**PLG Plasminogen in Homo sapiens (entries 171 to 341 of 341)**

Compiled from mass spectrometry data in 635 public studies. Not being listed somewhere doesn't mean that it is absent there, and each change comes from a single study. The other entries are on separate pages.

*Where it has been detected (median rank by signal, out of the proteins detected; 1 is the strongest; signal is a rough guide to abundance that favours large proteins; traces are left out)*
myocardium; no. 1100 of 2800 (1 study)
intermediate monocytes; no. 1400 of 4100 (1 study)
primary hepatocytes; no. 1700 of 5400 (2 studies, 1500 to 1900)
ovary; no. 1400 of 3600 (2 studies, 240 to 2600)
type 2 skeletal muscle fibers; no. 1100 of 1900 (1 study)
Huh7 xenograft tumor (Homo sapiens with Mus musculus); no. 1600 of 4400 (1 study)
hepatocytes; no. 1500 of 3500 (7 studies, 620 to 2700)
skeletal muscle fibers; no. 1200 of 2300 (6 studies, 620 to 1600)
acute myeloid leukemia cells; no. 1700 of 4300 (1 study)
type 1 skeletal muscle fibers; no. 1100 of 1900 (1 study)
intestine; no. 1300 of 2400 (2 studies, 1000 to 1500)
peripheral blood mononuclear cells; no. 2100 of 6300 (3 studies, 1800 to 3400)
exocrine pancreas parenchyma; no. 1300 of 2500 (1 study)
CA1 region of hippocampus; no. 2000 of 5300 (1 study)
melanoma tumor; no. 1400 of 2700 (1 study)
blood neutrophils; no. 1500 of 3100 (3 studies, 100 to 3400)
frontal lobe; no. 1500 of 2900 (1 study)
colon goblet cells; no. 2400 of 6800 (1 study)
bone marrow plasma cells; no. 1600 of 2800 (1 study)
rectal cancer; no. 2000 of 4000 (1 study)
Ewing sarcoma xenograft tumors (Homo sapiens with Mus musculus); no. 2500 of 5600 (1 study)
esophageal epithelium; no. 1700 of 2500 (1 study)
white matter; no. 2800 of 6900 (1 study)
colorectal adenoma; no. 2600 of 5200 (2 studies, 2200 to 2900)
dorsolateral prefrontal cortex; no. 1900 of 2800 (1 study)
perirhinal cortex; no. 2500 of 4900 (1 study)
neutrophils; no. 2600 of 5000 (1 study)
endometrium; no. 2400 of 4000 (1 study)
sperm; no. 3000 of 6300 (2 studies, 2800 to 3300)
jejunal mucosa; no. 3200 of 6400 (1 study)
soleus muscle; no. 2700 of 4700 (2 studies, 1400 to 4000)
cerebellum; no. 2500 of 3700 (1 study)
T cells; no. 3000 of 5100 (1 study)
hippocampus; no. 2800 of 4200 (3 studies, 2200 to 3400)
cerebral cortex; no. 3500 of 5600 (3 studies, 2100 to 3800)
memory T cells; no. 3500 of 5500 (1 study)
AML cells; no. 3900 of 6000 (1 study)
exocrine pancreas; no. 4600 of 6700 (1 study)
prefrontal cortex; no. 5200 of 8500 (1 study)
mesenchymal stem cells; no. 4900 of 7500 (1 study)

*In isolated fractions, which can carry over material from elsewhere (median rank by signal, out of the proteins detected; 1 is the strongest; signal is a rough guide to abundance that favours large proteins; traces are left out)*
pericardial fluid, depleted of abundant proteins; no. 8 of 380 (1 study)
blood plasma, depleted of abundant proteins (Homo sapiens with Salmonella enterica); no. 8 of 350 (1 study)
blood serum, pH 11 detergent phase fraction; no. 6 of 160 (1 study)
synovial fluid, depleted of abundant proteins; no. 9 of 350 (1 study)
amniotic fluid, depleted of abundant proteins (Homo sapiens with Human cytomegalovirus); no. 20 of 960 (1 study)
leukocyte- and platelet-rich fibrin, culture medium; no. 23 of 900 (1 study)
blood serum, pH 3 detergent phase fraction; no. 10 of 140 (1 study)
blood serum, depleted of abundant proteins; no. 18 of 430 (20 studies, middle half 12 to 24)
blood plasma, bead-enriched proteins; no. 14 of 240 (1 study)
blood serum, pH 7 detergent phase fraction; no. 12 of 170 (1 study)
cerebrospinal fluid, extracellular vesicles; no. 39 of 1300 (1 study)
blood plasma, depleted of abundant proteins; no. 25 of 510 (37 studies, middle half 18 to 32)
cerebrospinal fluid, bead-enriched fraction; no. 39 of 880 (1 study)
bronchoalveolar lavage fluid, depleted of abundant proteins; no. 55 of 1700 (1 study)
blood serum, pH 11 aqueous phase fraction; no. 18 of 180 (1 study)
ascites, depleted of abundant proteins; no. 29 of 420 (1 study)
kidney machine perfusate, depleted of abundant proteins; no. 35 of 600 (1 study)
breast adipose tissue, extracellular vesicles; no. 71 of 2300 (1 study)
placenta, extracellular matrix; no. 50 of 1100 (1 study)
platelets, secretome; no. 67 of 1900 (1 study)
blood serum, pH 7 aqueous phase fraction; no. 21 of 170 (1 study)
cerebrospinal fluid, depleted of abundant proteins; no. 45 of 730 (4 studies, 30 to 56)
amniotic fluid, extracellular vesicles; no. 100 of 3400 (3 studies, 95 to 260)
vitreous humor, depleted of abundant proteins; no. 30 of 210 (1 study)
cord blood plasma, depleted of abundant proteins; no. 25 of 140 (1 study)
blood serum, extracellular vesicles (Homo sapiens with Mycobacterium tuberculosis); no. 45 of 390 (1 study)
aqueous humor, depleted of abundant proteins; no. 53 of 530 (1 study)
skin, cellular extract; no. 91 of 1500 (1 study)
blood plasma, extracellular vesicles (Homo sapiens with Leishmania infantum); no. 42 of 300 (1 study)
aortic valve, core matrisome extract; no. 66 of 740 (1 study)
blood plasma, extracellular vesicles; no. 69 of 730 (13 studies, middle half 46 to 150)
atherosclerotic plaque, culture medium; no. 57 of 470 (1 study)
blood serum, extracellular vesicles; no. 70 of 580 (2 studies, 47 to 92)
platelet-rich fibrin bioink secretome, secretome; no. 37 of 130 (1 study)
breast, extracellular matrix; no. 76 of 540 (1 study)
platelet releasate, secreted proteins; no. 43 of 170 (1 study)
ascites, extracellular vesicles; no. 140 of 1600 (2 studies, 130 to 150)
wound fluid, peptide fraction (<30 kDa filtrate); no. 110 of 840 (1 study)
hemodialysis filter membrane eluate, eluate; no. 130 of 1000 (1 study)
blood, depleted of abundant proteins; no. 110 of 710 (1 study)
dermis, salt-extractable matrix; no. 110 of 640 (1 study)
aorta, heparin cation exchange peak; no. 190 of 1900 (1 study)
ascites, soluble fraction; no. 88 of 380 (1 study)
salivary pellicle, 3-min pellicle; no. 90 of 350 (1 study)
aorta, whole extract; no. 170 of 1200 (1 study)
placenta, culture medium; no. 110 of 490 (1 study)
brain tumor, extracellular matrix; no. 97 of 340 (1 study)
lung, insoluble fraction; no. 200 of 1400 (1 study)
blood plasma, perchloric acid-soluble fraction; no. 140 of 660 (1 study)
urine, extracellular vesicles; no. 180 of 960 (6 studies, 39 to 200)
primary hepatocytes, culture medium; no. 180 of 870 (1 study)
liver, RIPA-insoluble fraction; no. 260 of 1600 (1 study)
carotid atherosclerotic plaque, extracellular vesicles; no. 240 of 1100 (1 study)
appendix, lysosome-enriched fraction; no. 360 of 2100 (1 study)
liver, microsomes; no. 490 of 3800 (1 study)
bone marrow, extracellular vesicles; no. 260 of 950 (1 study)
aorta, anion exchange late peak; no. 300 of 1200 (1 study)
liver, low-speed pellet; no. 730 of 3600 (1 study)
retina, lysis buffer extract; no. 940 of 4400 (1 study)
metastatic melanoma tissue, extracellular vesicles; no. 1100 of 6000 (1 study)
hippocampus, lysis buffer extract; no. 1100 of 4300 (1 study)

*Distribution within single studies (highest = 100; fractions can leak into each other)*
hepatocytes 100, Kupffer cells 4
skull 100, pelvis 57, vertebra 37
white adipose tissue 100, stromal vascular fraction 11
fractions of blood plasma: depleted of abundant proteins 100, whole 31, extracellular vesicles 20
blood plasma 100, dermal interstitial fluid 94, red blood cells 1
fractions of aorta: whole extract 100, anion exchange late peak 25, anion exchange early peak 18

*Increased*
severe calcific aortic stenosis vs non-stenotic controls — aortic valve tissue from human patients — 2.3-fold (n=9)
MIS-C fully recovered vs MIS-C acute stage — blood plasma of children — 1.6-fold (n=8)
dilated cardiomyopathy vs healthy controls — blood plasma of adult humans depleted of 14 abundant proteins — 2-fold (n=25)
subarachnoid hemorrhage vs control — cerebrospinal fluid from human patients — 1.9-fold (n=4)
colorectal cancer vs adenoma — colorectal carcinoma tissue vs colorectal adenoma tissue — 1.5-fold (n=30)
Barrett's esophagus vs normal esophagus — esophageal biopsies from humans — 2.5-fold (n=5)
STIL vs FOXJ1-negative epithelium — laser-microdissected epithelial cells from human fallopian tube lesions and high-grade serous carcinoma — 1.9-fold (n=8)
two weeks vs one week in culture, untreated — 3D spheroids of primary human hepatocytes — 2-fold (n=3)
aneurysm tissue without thrombus vs control aorta — infrarenal abdominal aorta tissue from human adults — 4.4-fold (n=5)
HFrEF without right ventricular dysfunction vs non-failing donor hearts — left ventricular myocardium of human hearts — 4.3-fold (n=10)
HFrEF with right ventricular dysfunction vs non-failing donor hearts — left ventricular myocardium of human hearts — 5-fold (n=10)
acinar cell carcinoma vs normal — formalin-fixed paraffin-embedded pancreas tissue from people — 2.3-fold (n=9)
pancreatoblastoma vs normal — formalin-fixed paraffin-embedded pancreas tissue from people — 2.8-fold (n=9)
pancreatic ductal adenocarcinoma vs normal — formalin-fixed paraffin-embedded pancreas tissue from people — 4.1-fold (n=9)
signet ring carcinoma cells vs non-cancerous epithelial cells — laser-microdissected cells from formalin-fixed prostate tissue of a patient with signet ring cell carcinoma — 6.6-fold (n=3)
HFrEF without right ventricular dysfunction vs non-failing donor hearts — right ventricular myocardium of human hearts — 4.4-fold (n=10)
HFrEF with right ventricular dysfunction vs non-failing donor hearts — right ventricular myocardium of human hearts — 6.2-fold (n=10)
periodontitis vs periodontally healthy — whole saliva of adults aged 55-64 years — 2.8-fold (n=15)
2 days after wounding vs 1 day after wounding — full-thickness skin biopsies from leg wounds of healthy older adults — 1.4-fold (n=14)
7 days after wounding vs 1 day after wounding — full-thickness skin biopsies from leg wounds of healthy older adults — 1.6-fold (n=14)
periprosthetic joint infection vs non-infectious arthroplasty failure — sonicate fluid from arthroplasty components removed at revision surgery from people — 1.7-fold (n=24)
CKD stage 3 vs healthy controls — urine of adult people — 3.4-fold (n=6)
CKD stage 5 vs healthy controls — urine of adult people — 11-fold (n=6)
CKD stage 5 vs CKD stage 1 — urine of adult people — 6.6-fold (n=9)
Crohn's disease vs healthy controls — urine of human adults — 2-fold (n=50)
recipients 4 weeks after transplantation vs donors before transplantation — urine of people in living kidney transplantation — 4.1-fold (n=23)
reconditioning with whole blood vs decellularized — tissue-engineered human veins — 4.1-fold (n=15)
proliferative diabetic retinopathy vs idiopathic epiretinal membrane — vitreous humor of patients undergoing vitrectomy, depleted of abundant proteins — 1.7-fold (n=4)
proliferative diabetic retinopathy vs age-related macular degeneration — vitreous humor of patients undergoing vitrectomy, depleted of abundant proteins — 1.6-fold (n=3)

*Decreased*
adrenocortical tumour vs normal adrenal tissue — adrenal gland tissue from children — 2.4-fold (n=32)
7 days storage vs immediate processing, citrate tube — large extracellular vesicles isolated from blood plasma of healthy adults — 5.7-fold (n=3)
severe vs mild COVID-19 — extracellular vesicles isolated from human blood plasma — 1.6-fold (n=8)
sepsis vs healthy — serum from children, depleted of the 12 most abundant proteins — 2.9-fold (n=8)
triple-negative breast tumor vs matched adjacent non-tumor tissue — surgically resected breast tissue from patients with triple-negative breast cancer — 3-fold (n=9)
1% blood spike-in vs no blood — cerebrospinal fluid from human donors — 3.3-fold (n=4)
normal human serum vs heat-inactivated human serum — purified Chlamydia trachomatis L2 elementary bodies after incubation with human serum — 2.7-fold (n=3)
ATTR amyloidosis vs AL amyloidosis — formalin-fixed paraffin-embedded endomyocardial biopsies from human heart — 1.7-fold (n=28)
severe alcohol-related hepatitis vs healthy liver — RIPA-soluble protein fraction of human liver tissue — 2-fold (n=11)
alcohol-related cirrhosis vs healthy liver — RIPA-soluble protein fraction of human liver tissue — 1.5-fold (n=11)
severe alcohol-related hepatitis vs healthy liver — RIPA-insoluble protein fraction of human liver tissue — 2.4-fold (n=11)
lung adenocarcinoma vs matched adjacent normal lung — surgically resected lung tissue from lung adenocarcinoma patients — 2.3-fold (n=22)
formalin-fixed paraffin-embedded vs fresh frozen preservation — WHO grade I meningioma tumour tissue from patients — 1.9-fold (n=8)
prostate cancer (all five grades pooled) vs benign prostatic hyperplasia — prostate tissue from men after radical prostatectomy — 2.8-fold (n=5)
abrocitinib 4 weeks vs before treatment, lesional skin — skin tape strips from adults with moderate-to-severe atopic dermatitis, abrocitinib arm — 2.7-fold (n=11)

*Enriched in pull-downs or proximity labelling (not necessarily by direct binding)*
streptolysin O pull-down vs GFP pull-down — pooled human plasma affinity-enriched on Strep-Tactin resin with a tagged bait — 3.3-fold (n=3, technical repeats)
streptolysin O pull-down vs C5a peptidase pull-down — pooled human plasma affinity-enriched on Strep-Tactin resin with a tagged bait — 4.5-fold (n=3, technical repeats)
streptolysin O pull-down vs GFP pull-down, 50% plasma — pooled human plasma affinity-enriched on Strep-Tactin resin with a tagged bait — 22-fold (n=3, technical repeats)
streptolysin O pull-down vs C5a peptidase pull-down, 50% plasma — pooled human plasma affinity-enriched on Strep-Tactin resin with a tagged bait — quantified only in SLO 50% (n=3, technical repeats)
streptolysin O pull-down vs C5a peptidase pull-down, undiluted plasma — pooled human plasma affinity-enriched on Strep-Tactin resin with a tagged bait — quantified only in SLO 100% (n=3, technical repeats)
OxPAPC liposome pull-down vs PAPC liposome pull-down, urea eluate — streptavidin-bead pull-downs from pooled human blood plasma — 3.5-fold (n=3)
streptolysin O pull-down vs GFP alone, undiluted plasma — Strep-Tactin pull-downs from pooled human blood plasma — 3.9-fold (n=3, technical repeats)
streptolysin O pull-down vs GFP alone, plasma diluted to 50% — Strep-Tactin pull-downs from pooled human blood plasma — 3.2-fold (n=3, technical repeats)

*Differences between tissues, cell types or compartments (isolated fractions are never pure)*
anion exchange late peak vs protein extract — guanidine-HCl extracts of thoracic aortic aneurysm tissue from patients — 3.2-fold lower (n=3)
anion exchange early peak vs protein extract — guanidine-HCl extracts of thoracic aortic aneurysm tissue from patients — 4.3-fold lower (n=3)
EV-rich SEC fraction vs bulk protein SEC fraction — Homo sapiens ascites — 1.6-fold lower (n=12)
immune-enriched vs tumor-enriched cellular neighborhood — archival FFPE triple-negative breast cancer tissue, laser-microdissected cellular neighborhoods — 5-fold higher (n=4)
fibroblastic foci vs IPF alveoli — laser-capture microdissected formalin-fixed lung tissue from humans — 2-fold higher (n=12)
hepatic stellate cells vs hepatocytes — Homo sapiens — quantified only in Hepatocytes (n=3)
liver sinusoidal endothelial cells vs hepatocytes — Homo sapiens — quantified only in Hepatocytes (n=3)
red blood cells vs dermal interstitial fluid — Homo sapiens — 390-fold lower (n=5)
skull vs pelvis — Homo sapiens — 1.7-fold higher (n=15)
skull vs vertebra — Homo sapiens — 2.5-fold higher (n=15)
subacromial bursa vs supraspinatus tendon — Homo sapiens — 2.5-fold lower (n=7)
whole adipose tissue vs stromal vascular fraction — Homo sapiens — 8.7-fold higher (n=7)